**C4B63_16g157 Cilia- and flagella-associated protein 53, Trypanosoma cruzi**

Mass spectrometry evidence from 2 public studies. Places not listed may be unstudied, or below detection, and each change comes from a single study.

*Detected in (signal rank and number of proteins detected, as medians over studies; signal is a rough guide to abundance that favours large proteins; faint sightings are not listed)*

• trypomastigotes — #1100 of 2300 (1 study)
• cultured cells — #2000 of 3200 (1 study)

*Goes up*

• Trypanosoma cruzi Sylvio X10 metacyclic trypomastigotes purified from culture vs Trypanosoma cruzi Sylvio X10 epimastigotes from axenic culture; metacyclic trypomastigotes vs epimastigotes: 1.7× (n=4)